ytxK (Uncharacterized protein YtxK) in Bacillus subtilis

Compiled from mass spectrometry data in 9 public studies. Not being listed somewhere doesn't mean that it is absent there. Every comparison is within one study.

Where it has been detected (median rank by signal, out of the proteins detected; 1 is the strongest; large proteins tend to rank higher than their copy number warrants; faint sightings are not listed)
* spores and germinating cells; no. 450 of 1500 (1 study)
* spores; no. 600 of 1300 (1 study)
* pellicle biofilm; no. 840 of 2500 (1 study)
* cultured cells; no. 710 of 1700 (5 studies, 420 to 1100)

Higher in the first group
* 1 mM diamide for 1 h vs untreated control — cytosolic proteins of Bacillus subtilis 168 trp+ grown in Belitsky minimal medium — quantified only in diamide (n=3)
* 3% ethanol (60 min) vs untreated — Bacillus subtilis PY79 wild-type cells — 2.1x (n=3)
* 3% ethanol (60 min) vs untreated, in stressosome deletion strain — Bacillus subtilis PY79 cells with clean deletion of rsbRA-rsbS and all other stressosome components — 1.6x (n=3)

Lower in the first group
* transition phase vs late exponential phase, wild type — Bacillus subtilis 168 cells grown in LB — 1.6x (n=4)
* 20 h vs 8 h of biofilm growth — pellicle biofilm of Bacillus subtilis NCIB 3610 — 1.7x (n=3)